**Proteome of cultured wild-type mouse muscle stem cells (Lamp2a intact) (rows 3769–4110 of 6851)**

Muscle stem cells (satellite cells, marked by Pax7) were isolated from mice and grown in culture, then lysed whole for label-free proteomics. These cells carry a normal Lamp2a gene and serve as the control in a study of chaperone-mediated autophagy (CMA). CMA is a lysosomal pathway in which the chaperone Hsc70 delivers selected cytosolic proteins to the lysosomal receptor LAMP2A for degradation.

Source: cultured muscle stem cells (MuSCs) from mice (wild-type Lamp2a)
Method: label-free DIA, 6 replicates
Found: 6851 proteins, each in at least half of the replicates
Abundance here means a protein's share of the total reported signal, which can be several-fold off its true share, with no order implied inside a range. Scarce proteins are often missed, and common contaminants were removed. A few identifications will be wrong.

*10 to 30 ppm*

Aasdhppt
Abcd4
Abhd10
Abitram
Acsl5
Acyp1
Ada
Add3
Adgre5
Aebp2
Agpat3
Aktip
Aldh3a2
Aldh3b1
Alg5
Anapc7
Angel2
Ank1
Ankrd28
Anks1a
Araf
Arb2a
Arhgap28
Arid1b
Asf1b
Asrgl1
Atp6v0a2
Atp6v1d
Atp9b
B4galt5
Bcas3
Ca13
Cacul1
Casc3
Cblb
Cc2d1a
Ccdc167
Ccdc50
Ccn1
Cd151
Cd82
Cdca8
Cdk5rap3
Cdkn1b
Cds2
Cep41
Cers5
Chid1
Chmp2b
Cit
Clcn3/Clcn4/Clcn5
Cmss1
Cog7
Cr1l
Creld2
Cript
Crtap
Csad
Csnk1g1/Csnk1g2/Csnk1g3
Cth
Cxxc1
Dab2ip
Dad1
Dalrd3
Dctn3
Dda1
Ddx31
Dennd10
Dgke
Dicer1
Dnajc11
Dnajc16
Dnajc25
Dnttip1
Dock8
Ech1
Efhd2
Ehmt2
Eif2b1
Eif2b2
Eipr1
Ercc2
Ercc3
Erlec1
Esrra
Ethe1
Etnk1
Exoc7
Exosc1
Exosc4
Ezh2
Fblim1
Fbxo6
Fdxr
Fhl2
Fhod1
Fignl1
Fkbp15
Fkbp7
Foxk2
Frmd4a
Frmd8
Fsaf1
Gale
Galm
Gatad1
Gatd1
Gbe1
Gbp6
Ggct
Gins4
Glcci1
Glmn
Golga2
Golga7
Gpaa1
Gpt2
Gtf2e2
Hax1
Hectd3
Ift122
Igdcc4
Igsf8
Ikbkg
Inpp1
Ints2
Ints5
Ints8
Ireb2
Itm2b
Jmjd6
Kdm3a
Kdm4a
Kdm5a
Khdc4
Kif15
Kin
Kirrel1
Klhdc10
Kti12
Lamtor5
Lars2
Lipa
Lman2l
Lrrfip2
LRWD1
Ltbp1
Ltv1
Mak
Man1a2
Marchf5
Mcam
Mcat
Mcm3ap
Mcrip1
Med15
Men1
Mettl1
Mfge8
Micu1
Minpp1
Mix23
Mlkl
Mlst8
Mmp14
Mnat1
Mocs2
Mrpl32
Mrpl46
Mrps11
Mrps12
Mrps23
Mvk
Mxra8
Myo9b
Myog
Napg
Nav1
Nbr1
Ncdn
Ndufaf7
Ndufb9
Nedd1
Nedd4l
Nfia
Nhsl3
Nit1
Nme4
Nnmt
Nol8
Npc2
Nsmce1
Ntan1
Nudt9
Numbl
Ociad2
Odr4
Orc3
Osbpl5
Ovca2
Oxa1l
Pals1
Paxbp1
Pcdha4
Pdcd2
Pef1
Pex5
Pfdn5
Phf14
Pias2
Pih1d1
Pip4k2c
Plekha2
Plekhg5
Plod1
Polr1e
Polr2i
Polr3b
Ppp1r21
Ppp2r2d
Prorsd1
Prpsap1
Psmg2
Ptdss2
Pten
Ptp4a1
Ptpn9
Ptpra
Pycr1
Q3UE31 Uncharacterized protein KIAA0930 homolog
Q8R3Y5 Uncharacterized protein C19orf47 homolog
Rab23
Rab34
Rab5b
Rabggta
Ramac
Rbm12b1
Rbmx2
Relch
Rell1
Retreg3
Rfc5
Riok1
Riok3
Rlim
Rnaseh2a
Rnf181
Rnf213
Rnf7
Rpap1
Rpf1
Rpp40
Rps6kb1
Rsrc2
Scaf4
Sestd1
Sf3b5
Sgca
Slbp
Slc1a4
Slc20a2
Slc7a1
Slc8a1
Smad1/Smad5
Smad3
Smap2
Smarcd2
Smc6
Smg1
Smg6
Smg8
Smg9
Smn1
Sntb2
Snx15
Sos1
Spout1
Sppl2a
Sqor
Stam2
Stat1
Stat6
Steep1
Sting1
Strip2
Stx7
Surf2
Syde1
Synj2
Synj2bp
Taco1
Tada3
Taf6
Tamm41
Tbc1d5
Tbcel
Tcf12
Tcf3
Tfcp2
Tgfb1i1
Tgs1
Thg1l
Timm17b
Timm21
Tmem126a
Tmem201
Tmem41b
Tmlhe
Tnni2
Tp53rkb
Tradd
Traf2
Trappc11
Trim33
Trip6
Trmt10a
Tspan6
Ttf2
Txnrd3
Uba52
Ube2g1
Ubr3
Usp34
Usp40
Vipas39
Vps18
Wbp4
Wrnip1
Wtap
Wwp1
Xrcc4
Xrn1
Yeats2
Yif1b
Yipf3
Zc3h18
Zcchc9
Zdhhc13
Zeb2
Zfp91
Zmynd11
Znf428